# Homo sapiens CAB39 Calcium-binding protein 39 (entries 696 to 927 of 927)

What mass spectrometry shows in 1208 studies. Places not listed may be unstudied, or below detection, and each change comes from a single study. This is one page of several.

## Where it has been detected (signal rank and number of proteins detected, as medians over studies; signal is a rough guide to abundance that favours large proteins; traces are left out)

- kidney tubules: no. 2800 of 5000 (1 study)
- NCI-H2030 cells: no. 3100 of 5600 (2 studies, 3000 to 3200)
- IGROV1 cells: no. 3000 of 5200 (1 study)
- HMC3 cells: no. 3700 of 8100 (2 studies, 2100 to 5400)
- iPSC-derived midbrain progenitor cells: no. 3400 of 6700 (1 study)
- KMS-34 cells: no. 2900 of 4700 (1 study)
- ERα-CALUX cells: no. 2900 of 4700 (1 study)
- N/TERT-1 keratinocytes: no. 3600 of 6900 (1 study)
- proximal tubular epithelial cells: no. 3400 of 6400 (1 study)
- bile duct: no. 3000 of 4600 (1 study)
- iPSC-derived cardioids: no. 2900 of 4600 (1 study)
- U251 cells: no. 3600 of 6600 (2 studies, 2000 to 5200)
- CaOV3 cells: no. 3200 of 5000 (1 study)
- H4 cells: no. 3200 of 5100 (1 study)
- choroid plexus organoids: no. 3600 of 6300 (1 study)
- brain microvascular endothelial cells: no. 3200 of 5100 (4 studies, 1700 to 3900)
- DKFZ-BT40 cells: no. 3400 of 5600 (1 study)
- skin tumor: no. 3700 of 6500 (1 study)
- MD55A3 cells: no. 4000 of 7700 (1 study)
- H9 embryonic stem cells: no. 3100 of 4600 (1 study)
- OVSAHO cells: no. 3400 of 5000 (1 study)
- pluripotent stem cells: no. 3600 of 5600 (1 study)
- OV231 cells: no. 4200 of 7200 (1 study)
- induced hepatocytes: no. 3900 of 5900 (1 study)
- QBI-293 cells: no. 4200 of 7000 (1 study)
- DKFZ-BT66 cells: no. 3900 of 5700 (1 study)

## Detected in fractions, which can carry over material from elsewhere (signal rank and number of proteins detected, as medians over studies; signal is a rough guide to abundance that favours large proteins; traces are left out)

- PLB-985 cells, extracellular vesicles (Homo sapiens with Aspergillus fumigatus): no. 32 of 1500 (1 study)
- amniotic fluid, extracellular vesicles: no. 200 of 3400 (3 studies, 180 to 530)
- MCF10A cells, extracellular vesicles: no. 170 of 2100 (1 study)
- LS1034 cells, culture medium: no. 300 of 5700 (1 study)
- PLB-985 cells, extracellular vesicles: no. 150 of 1500 (1 study)
- HPDE cells, culture medium: no. 210 of 2000 (1 study)
- MOLM-14 cells, extracellular vesicles: no. 260 of 2800 (1 study)
- H2228 cells, culture medium: no. 210 of 1300 (1 study)
- HBEC34-KT cells, culture medium: no. 440 of 5000 (1 study)
- WI-26 fibroblasts, culture medium: no. 280 of 2000 (1 study)
- myotubes, culture medium: no. 310 of 2500 (1 study)
- urine, extracellular vesicles: no. 240 of 1500 (5 studies, 95 to 590)
- SW480 cells, extracellular vesicles: no. 280 of 1600 (2 studies, 160 to 390)
- SW480 cells, culture medium: no. 490 of 5100 (1 study)
- neutrophils, cytosol: no. 280 of 1500 (1 study)
- PANC-1 cells, extracellular vesicles: no. 370 of 2500 (1 study)
- LAPC-4 cells, extracellular vesicles: no. 560 of 5600 (1 study)
- regulatory T cells, extracellular vesicles: no. 220 of 840 (1 study)
- H1975 cells, culture medium: no. 270 of 1200 (1 study)
- Caco-2 cells, extracellular vesicles: no. 340 of 1700 (1 study)
- ARPE-19 cells, extracellular vesicles: no. 350 of 1700 (1 study)
- MDA-MB-231 cells, extracellular vesicles: no. 410 of 2100 (1 study)
- Jurkat cells, extracellular vesicles: no. 570 of 4100 (2 studies, 540 to 600)
- bronchoalveolar lavage fluid, depleted of abundant proteins: no. 370 of 1700 (1 study)
- SU-DHL-5 cells, chromatin: no. 520 of 3400 (1 study)
- HT-29 cells, extracellular vesicles: no. 450 of 2300 (1 study)
- frontal cortex, aggregate-depleted supernatant: no. 380 of 1500 (1 study)
- HS-5 cells, culture medium: no. 430 of 1900 (1 study)
- angular gyrus, sarkosyl-insoluble fraction: no. 640 of 4000 (1 study)
- HUVEC, culture medium: no. 600 of 3100 (1 study)
- trophectoderm stem cells, extracellular vesicles: no. 530 of 2300 (1 study)
- DOK cells, migrasomes: no. 530 of 2300 (1 study)
- cerebral cortex, synaptoneurosomes: no. 830 of 5400 (1 study)
- white matter, extracellular vesicles: no. 680 of 3500 (1 study)
- K562 cells, NP-40-soluble fraction: no. 850 of 5400 (1 study)
- C91/PL cells, virions (Homo sapiens with Human T-lymphotropic virus 1): no. 530 of 2100 (1 study)
- MDA-MB-231 cells, culture medium: no. 660 of 3000 (1 study)
- COLO 205 cells, extracellular vesicles: no. 560 of 2100 (1 study)
- fibroblasts, cytosol: no. 970 of 6100 (1 study)
- ascites, extracellular vesicles: no. 690 of 2900 (1 study)
- MIA PaCa-2 cells, soluble fraction: no. 570 of 2000 (1 study)
- NCI-H358 cells in decellularized lung scaffold, extracellular matrix extract (Homo sapiens with Rattus norvegicus): no. 700 of 3000 (1 study)
- fibroblasts, cytosol (Homo sapiens with Murine respirovirus): no. 1000 of 5900 (1 study)
- iPSC-derived astrocytes, extracellular vesicles: no. 690 of 2700 (1 study)
- brain white matter, myelin: no. 910 of 4600 (1 study)
- IMR-90 cells, soluble fraction: no. 1100 of 7100 (1 study)
- HEK293T cells, lysosomes: no. 690 of 2600 (1 study)
- glioblastoma cells, culture medium: no. 660 of 2300 (2 studies, 640 to 670)
- HCT116 cells, culture medium: no. 670 of 2400 (1 study)
- HIPEC cells, extracellular vesicles: no. 660 of 2200 (1 study)
- MEG-01 cells, secretome: no. 680 of 2300 (1 study)
- 3D bone model, culture medium: no. 680 of 2300 (1 study)
- PANC-1 cells, culture medium: no. 790 of 2800 (1 study)
- pancreatic cancer cell lines, culture medium: no. 960 of 4100 (1 study)
- spinal cord, synaptoneurosomes: no. 1200 of 5500 (1 study)
- MDA-MB-231 cells, cytosol: no. 1000 of 4200 (1 study)
- naive pluripotent stem cells, chromatin: no. 1200 of 5600 (1 study)
- BLaER1 cells, chromatin: no. 1100 of 4800 (1 study)
- iPSC-derived motor neurons, synaptosomes: no. 960 of 3300 (1 study)
- PC-3 cells, membranes: no. 1100 of 4600 (1 study)
- colorectal cancer organoids, culture medium: no. 1000 of 3700 (1 study)
- HEK293T cells, extracellular vesicles: no. 1100 of 4200 (1 study)
- BEAS-2B cells, cytoplasm: no. 1100 of 3800 (1 study)
- lung cancer cell lines, culture medium: no. 1200 of 4100 (1 study)
- fibroblasts, organelles (Homo sapiens with Murine respirovirus): no. 1500 of 6700 (1 study)
- A549 cells, late endosomes (Homo sapiens with Influenza A virus): no. 1600 of 7200 (1 study)
- SK-N-BE(2)-C cells, plasma membrane: no. 1400 of 4900 (1 study)
- HEK293F cells, cytoplasm: no. 1600 of 5700 (1 study)
- A549 cells, early endosomes (Homo sapiens with Influenza A virus): no. 1800 of 7400 (1 study)
- fibroblasts, organelles: no. 1700 of 6700 (1 study)
- engineered vascular tissue, soluble extract: no. 2000 of 8100 (1 study)

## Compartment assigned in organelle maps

- cytoplasm: MRC-5 cells, fibroblasts
- cytosol: U2OS cells, HFFF2 cells, THP-1 cells, iNeurons, A549 cells

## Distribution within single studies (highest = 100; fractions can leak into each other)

- HCC38 cells 100, HCC1419 cells 93, BT-20 cells 87, HCC1143 cells 81, down to T47D cells 45
- MDA-MB-468 cells 100, SUM185PE cells 76, MDA-MB-231 cells 72, HCC1937 cells 71, down to HCC2157 cells 48
- foreskin fibroblasts 100, embryoid bodies 49, induced pluripotent stem cells 48
- SD-1 cells 100, SET-2 cells 90, UT-7 cells 66, MV4-11 cells 64, down to Kasumi-1 cells 17
- TALL-104 cells 100, CCRF-HSB-2 cells 91, BE-13 cells 84, PEER cells 79, down to HPB-ALL cells 39
- SU.86.86 cells 100, TT cells 88, COR-L24 cells 58, KYSE-270 cells 37
- fractions of trophectoderm stem cells: extracellular vesicles 100, whole 11
- HCT116 cells 100, RPE1 cells 95, HEK293T cells 87, U2OS cells 47
- SNU-387 cells 100, Hep3B cells 92, Huh7 cells 90, HepG2 cells 70, down to HLE cells 32
- BLM cells 100, NCI-H1975 cells 98, A431 cells 77, Jurkat cells 74, down to NCI-H2030 cells 41
- Panc 10.05 cells 100, SW1990 cells 80, AsPC-1 cells 75, HPAC cells 66, down to MIA PaCa-2 cells 33
- SNU-387 cells 100, Hep3B cells 93, Huh7 cells 91, HepG2 cells 71, down to HLE cells 32
- NCI-H1975 cells culture medium 100, NCI-H1437 cells culture medium 56, NCI-H23 cells culture medium 31
- GIN8 cells membranes 100, astrocytes membranes 61, GIN28 cells membranes 42, GIN31 cells membranes 36
- ES-2 cells 100, SK-OV-3 cells 95, KURAMOCHI cells 73, NIH:OVCAR-3 cells 68, down to OVSAHO cells 38
- fractions of neural stem cells: cytosol 100, whole 86, nucleus 39
- fractions of MDA-MB-231 cells: large extracellular vesicles 100, motile vesicles 73, small extracellular vesicles 49, blebbisomes 39

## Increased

- SARS-CoV-2 infection vs mock — primary human brain astrocytes cultured from healthy cortical tissue — 1.3× (n=3)
- triple-negative breast tumor vs matched adjacent non-tumor tissue — surgically resected breast tissue from patients with triple-negative breast cancer — 1.9× (n=9)
- SARS-CoV-2 infection (24 h) vs mock — human Calu-3 cells — 1.7× (n=3)
- hESC-macrophage engraftment vs no macrophages, day 3 — engineered cardiac microtissues from human embryonic stem cell-derived cardiomyocytes and fibroblasts — 2× (n=7)
- hESC-macrophage engraftment vs no macrophages, day 14 — engineered cardiac microtissues from human embryonic stem cell-derived cardiomyocytes and fibroblasts — 1.5× (n=9)
- day 43 vs day 0 of differentiation — human cerebral organoids derived from stem cells — 1.7× (n=4)
- day 70 vs day 0 of differentiation — human cerebral organoids derived from stem cells — 2× (n=4)
- day 120 vs day 0 of differentiation — human cerebral organoids derived from stem cells — 1.8× (n=4)
- subarachnoid hemorrhage vs control — cerebrospinal fluid from human patients — 2.1× (n=4)
- cortical organoids (IDMA medium) vs undifferentiated iPSCs — 10-week cortical organoids differentiated from human induced pluripotent stem cells vs human induced pluripotent stem cells (UCLiOO017-A-1 line) — 1.9× (n=3)
- embryoid body differentiation vs undifferentiated stem cells — embryoid bodies differentiated from human HS980 embryonic stem cells vs human HS980 embryonic stem cells — 1.5× (n=3)
- TSPAN2 overexpression vs CD63 overexpression — extracellular vesicles from human HEK-293T cells — 2.4× (n=3)
- MG132 vs DMSO in complete medium — human HEK293T cells — 1.8× (n=4)
- MG132 vs DMSO in cysteine-free medium — human HEK293T cells — 2.5× (n=4)
- LYSET knockout vs wild type — lysosomes purified from human HEK293T cells — 2.1× (n=3)
- miR-940 overexpression vs control pre-miR transfection — human HT-1080 fibrosarcoma cells — 1.8× (n=4)
- Ngn2-induced neurons (18 days) vs hiPSCs — human hiPSC-derived Ngn2-induced neurons vs human hiPSCs — 6.4× (n=2)
- 9 days of differentiation vs undifferentiated iPSCs — human iPSC-derived NGN2-induced glial-free excitatory neurons (igNeurons) differentiated from iPSCs — 1.7× (n=3)
- day 40 neurons vs undifferentiated iPSCs — human iPSC-derived NGN2-induced glial-free excitatory neurons (igNeurons) differentiated from iPSCs — 1.6× (n=3)
- day 17 of differentiation vs day 0 — human induced pluripotent stem cells differentiated into keratinocytes in culture — 1.7× (n=5)
- day 10 of neuronal differentiation vs undifferentiated iPSCs — human KOLF2.1J iPSCs differentiated into neurons in culture — 1.9× (n=5)
- day 14 of neuronal differentiation vs undifferentiated iPSCs — human KOLF2.1J iPSCs differentiated into neurons in culture — 2× (n=5)
- day 21 of neuronal differentiation vs undifferentiated iPSCs — human KOLF2.1J iPSCs differentiated into neurons in culture — 2× (n=5)
- day 28 of neuronal differentiation vs undifferentiated iPSCs — human KOLF2.1J iPSCs differentiated into neurons in culture — 2× (n=5)
- basal-out suspension culture vs Matrigel culture, both in differentiation medium for 6 days — human jejunal enteroids derived from adult stem cells — 1.5× (n=4)
- apical-out suspension culture vs Matrigel culture, both in differentiation medium for 6 days — human jejunal enteroids derived from adult stem cells — 2.1× (n=4)
- MYLIP knockdown vs non-targeting control — lysosomes isolated by Lyso-IP from human K562 CRISPRi cells (total lysosomal extract) — 1.3× (n=3)
- ATP6V1E1 knockdown vs non-targeting control — lysosomes isolated by Lyso-IP from human K562 CRISPRi cells (total lysosomal extract) — 1.4× (n=3)
- hypoxia (1% O2, 48 h) then 5-day normoxic recovery vs normoxia at day 25 — iPSC-derived kidney organoids at day 25 of differentiation — 1.6× (n=4)
- differentiation day 3 (72 h) vs proliferating myoblasts (day -1) — immortalized human KM155C25 skeletal muscle satellite cells — 1.5× (n=3)
- differentiation day 4 (96 h) vs proliferating myoblasts (day -1) — immortalized human KM155C25 skeletal muscle satellite cells — 1.6× (n=3)
- day 15 of differentiation vs day 0, wild type — human LUHMES cells differentiated towards neurons in culture — 1.6× (n=3)
- STARD7 shRNA knockdown vs control shRNA — human MCF7 breast cancer cells — 1.5× (n=3)
- radioresistant vs parental (radiosensitive) — human MDA-MB-231 triple-negative breast cancer cells — 1.6× (n=3)
- IGF1 supplementation vs none, day 8 of differentiation — primary human myotubes differentiated in culture from skeletal muscle myoblasts in serum-free medium — 1.7× (n=4)
- day 10 vs day 1 of differentiation, with IGF1 — primary human myotubes differentiated in culture from skeletal muscle myoblasts in serum-free medium — 1.5× (n=4)
- TGFb1 (20 ng/ml, 5 h) vs untreated, both with SETDB1 knockdown — conditioned medium of immortalized Duchenne muscular dystrophy human myotubes — 2× (n=3)
- day 59 duct-like organoids vs day 13 pancreatic progenitors — pancreatic cells differentiated in vitro from human embryonic stem cell line HUES8 — 1.4× (n=3)
- STAU1 knockdown vs control — human RD embryonal rhabdomyosarcoma cells — 1.7× (n=3)
- 2 days after wounding vs 1 day after wounding — full-thickness skin biopsies from leg wounds of healthy older adults — 1.4× (n=14)
- 7 days after wounding vs 1 day after wounding — full-thickness skin biopsies from leg wounds of healthy older adults — 1.5× (n=14)
- acidic pH 6.4 vs pH 7.4, both in hypoxia — human SW1222 colorectal cancer cells — 1.6× (n=3)
- TNF plus cycloheximide (4 h) vs before treatment — culture supernatant of human THP-1 cells — 7.4× (n=4)
- TNF plus cycloheximide (24 h) vs before treatment — culture supernatant of human THP-1 cells — 5.3× (n=4)
- prostratin vs untreated — human U1 promonocytic cells latently infected with HIV-1 — 2.1× (n=3)
- TNF plus Smac mimetic plus IDN-6556 (7 h) vs untreated — culture supernatant of human U937 cells — 2× (n=4)
- Crohn's disease vs healthy controls — urine of human adults — 1.6× (n=50)

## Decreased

- 22Rv1 prostate cancer cells vs benign RWPE-1 cells, both in MEM — human 22Rv1 prostate cancer cells vs human RWPE-1 benign prostate epithelial cells — 2× (n=3)
- thalidomide-degrader-resistant vs parental — human A1847 ovarian cancer cells — 1.8× (n=4)
- CR-1-31-B (10 nM, 36 h) vs DMSO — human A375 melanoma cells — 1.9× (n=4)
- CR-1-31-B (10 nM, 36 h) vs DMSO — BRAF-inhibitor-resistant human A375R melanoma cells selected with PLX4032 — 1.8× (n=4)
- doxycycline-induced EWSR1-FLI1 knockdown vs untreated — human A673 Ewing sarcoma cells with doxycycline-inducible EWSR1-FLI1 shRNA — 1.8× (n=3)
- EBV infection (4 days) vs uninfected — primary B cells isolated from human peripheral blood and cultured — 1.7× (n=3)
- EBV infection (7 days) vs uninfected — primary B cells isolated from human peripheral blood and cultured — 1.7× (n=3)
- EBV infection (14 days) vs uninfected — primary B cells isolated from human peripheral blood and cultured — 1.4× (n=3)
- EBV infection (28 days) vs uninfected — primary B cells isolated from human peripheral blood and cultured — 1.4× (n=3)
- BT-549 triple-negative breast cancer cells vs non-tumorigenic MCF-10A cells — human BT-549 breast cancer cells vs human MCF-10A breast epithelial cells — 3.4× (n=9)
- LIN28B siRNA vs non-targeting control siRNA — human Daoy medulloblastoma cells — 1.6× (n=3)
- UVA irradiation (7 days) vs unirradiated — primary normal human epidermal keratinocytes (NHEK) expanded in culture — quantified only in control 7 d (n=3)
- doxycycline-induced EWSR1-ERG knockdown vs untreated — human EW-3 Ewing sarcoma cells with doxycycline-inducible EWSR1-ERG shRNA — 1.5× (n=3)
- gefitinib-resistant HCC827/GR vs parental HCC827 — human HCC827 lung adenocarcinoma cells — 1.8× (n=3)
- CSC-enriched spheroids in serum-free 3D culture vs adherent parental cells in serum-containing medium — human HCT116 colorectal cancer cells — 1.9× (n=3)
- day 7 vs day 0 of differentiation — human imBMEP-A immortalized bone marrow erythroid progenitor cells — 9.9× (n=8)
- IFNγ plus LPS (48 h) vs untreated — macrophages differentiated from human induced pluripotent stem cells — 1.7× (n=3)
- day 1 vs day 0 of doxycycline-induced NGN3 differentiation — human NGN3-inducible iPSC-derived neurons (NGN3m line) differentiated in culture — 1.7× (n=3)
- day 3 vs day 0 of doxycycline-induced NGN3 differentiation — human NGN3-inducible iPSC-derived neurons (NGN3m line) differentiated in culture — 1.9× (n=3)
- day 7 of differentiation vs day 0 iPSCs — human Ff-I01 iPSCs differentiated into hepatocyte-like cells in 2D culture — 2.2× (n=3)
- day 9 of differentiation vs day 0 iPSCs — human Ff-I01 iPSCs differentiated into hepatocyte-like cells in 2D culture — 1.4× (n=3)
- day 11 of differentiation vs day 0 iPSCs — human Ff-I01 iPSCs differentiated into hepatocyte-like cells in 2D culture — 1.8× (n=3)
- day 17 of differentiation vs day 0 iPSCs — human Ff-I01 iPSCs differentiated into hepatocyte-like cells in 2D culture — 1.6× (n=2)
- LNCaP prostate cancer cells vs benign RWPE-1 cells, both in MEM — human LNCaP prostate cancer cells vs human RWPE-1 benign prostate epithelial cells — 1.6× (n=3)
- co-culture with neural progenitor cells vs spheroids alone — human MCF-7 breast cancer cells FACS-sorted from 3D spheroids — 1.4× (n=4)
- doxycycline-induced EWSR1-FLI1 knockdown vs untreated — human MHH-ES-1 Ewing sarcoma cells with doxycycline-inducible EWSR1-FLI1 shRNA — 1.6× (n=3)
- 5 uM brequinar (24 h) vs DMSO — human PaTu-8902 pancreatic cancer cells — 1.4× (n=3)
- 500 nM brequinar (7 days) vs DMSO — human PaTu-8902 pancreatic cancer cells — 1.6× (n=3)
- doxycycline-induced EWSR1-FLI1 knockdown vs untreated — human RD-ES Ewing sarcoma cells with doxycycline-inducible EWSR1-FLI1 shRNA — 1.7× (n=3)
- 500 nM decitabine vs untreated — human SKOV3-IP1 ovarian cancer cells — 1.7× (n=3)
- MZ1-resistant vs parental — human SUM159 breast cancer cells — 1.7× (n=4)
- DON vs untreated — human U937 promonocytic cells — 1.4× (n=3)
- DON plus prostratin vs untreated — human U937 promonocytic cells — 1.4× (n=3)

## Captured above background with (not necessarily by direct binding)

- FLAG-AK2 pull-down vs empty vector pull-down, both SDA crosslinked in cells — anti-FLAG pull-downs from human 293 cells transfected with FLAG-AK2 vs anti-FLAG pull-downs from human 293 cells transfected with empty vector — 2.4× (n=3)
- PLK1-3HA pull-down vs control pull-down — anti-HA pull-downs from human cultured cells arrested in mitosis with nocodazole and treated with BI-2536 — 5.4× (n=6)

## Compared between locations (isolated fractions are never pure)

- P1 subpopulation vs unfractionated bulk sEVs — Homo sapiens cardiac progenitor cells extracellular vesicles — 4.4× higher (n=4)
- nucleus vs cytosol, resting cells — Homo sapiens CD4+ T cells — 3.9× lower (n=3)
- membrane/organelle fraction vs cytosol, resting cells — Homo sapiens CD4+ T cells — 3.2× lower (n=3)
- CD8+ T cells vs B cells — Homo sapiens — 1.6× higher (n=4)
- heavy EVs vs small EVs — conditioned medium of human DiFi colorectal cancer cells grown in a 3D hollow-fiber bioreactor — 7.4× lower (n=4)
- non-vesicular fraction vs small EVs — conditioned medium of human DiFi colorectal cancer cells grown in a 3D hollow-fiber bioreactor — quantified only in Small EVs (n=4)
- fibroblasts vs iPSCs — Homo sapiens — 2× higher (n=3)
- foreskin fibroblasts vs H9 embryonic stem cells — Homo sapiens — 1.6× higher (n=3)
- foreskin fibroblasts vs HS980 embryonic stem cells — Homo sapiens — 1.4× higher (n=3)
- nuclear fraction vs cytoplasmic fraction — Homo sapiens HEK293F cells — 5.9× lower (n=4)
- HT-29 cells vs iPSCs — Homo sapiens — 1.4× higher (n=3)
- HUVECs vs iPSCs — Homo sapiens — 2.3× higher (n=3)
- 100,000 g pellet vs 10,000 g pellet — extracellular vesicles from conditioned medium of human Jurkat cells — 1.8× higher (n=3)
- KURAMOCHI vs OVSAHO cells — Homo sapiens — 1.9× higher (n=6)
- KURAMOCHI vs CAOV3 cells — Homo sapiens — 1.5× higher (n=6)
- low-density vs normal-density neutrophils, both from G-CSF-treated donors — Homo sapiens — 2.1× lower (n=6)
- low-density vs normal-density neutrophils, both after surgery — Homo sapiens — 5.7× lower (n=4)
- MoVes vs small EVs — extracellular vesicles from human MDA-MB-231 breast cancer cells — 1.5× higher (n=3)
- nucleus vs whole cell input — human neural stem cells — 2.1× lower (n=4)
- nucleus vs cytosol — human neural stem cells — 2.5× lower (n=4)
- stroma vs tumor epithelium — Homo sapiens — 1.5× higher (n=15)
- PC3 vs 22RV1 cells, both vehicle controls in full medium — Homo sapiens — 3× higher (n=2)
- RKO cells vs iPSCs — Homo sapiens — 1.4× higher (n=3)
- skull vs pelvis — Homo sapiens — 1.9× lower (n=15)
- skull vs vertebra — Homo sapiens — 1.5× lower (n=15)
- small extracellular vesicles vs cell lysate — human SW480 colorectal cancer cells — 35× higher (n=3)
- large extracellular vesicles vs cell lysate — human SW480 colorectal cancer cells — 28× higher (n=3)
- small membrane-bound remnants vs cell lysate — human SW480 colorectal cancer cells — 7.6× higher (n=3)
- small extracellular vesicles vs cell lysate — human SW620 colorectal cancer cells — 24× higher (n=3)
- large extracellular vesicles vs cell lysate — human SW620 colorectal cancer cells — 18× higher (n=3)
- small membrane-bound remnants vs cell lysate — human SW620 colorectal cancer cells — 3.5× higher (n=3)
- fibroblast-like synoviocytes vs mesenchymal stromal cells — Homo sapiens — 1.5× higher (n=5)
- extracellular vesicles vs whole cell lysate — Homo sapiens trophectoderm stem cells — 10× higher (n=6)

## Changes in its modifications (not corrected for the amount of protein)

- Y55 phosphorylation (Q9Y376): 30 min anti-IgM stimulation vs unstimulated, both with DMSO solvent — human BL-2 Burkitt lymphoma cells — 1.6× higher (n=2)